Danio rerio Mitochondrial Rho GTPase 1-A (rhot1a)

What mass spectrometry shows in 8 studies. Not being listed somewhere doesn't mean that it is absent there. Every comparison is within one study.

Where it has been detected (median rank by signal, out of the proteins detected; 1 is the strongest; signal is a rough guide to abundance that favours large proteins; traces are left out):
brain; rank 160 of 800 (1 study)
retina; rank 280 of 1300 (1 study)
ventricle; rank 1100 of 5000 (1 study)
atrium; rank 1600 of 5300 (1 study)
liver; rank 1600 of 5200 (1 study)
PAC2 cells; rank 2600 of 6400 (1 study)
larva; rank 3200 of 6000 (1 study)
larval trunk; rank 3100 of 5700 (1 study)
embryo; rank 4200 of 7700 (1 study)

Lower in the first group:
day 28 (late stationary phase) vs day 4 (early exponential phase) — zebrafish PAC2 embryonic cell line cultured cells — 1.6-fold (n=3)
day 18 (early stationary phase) vs day 7 (mid-exponential phase) — zebrafish PAC2 embryonic cell line cultured cells — 1.5-fold (n=3)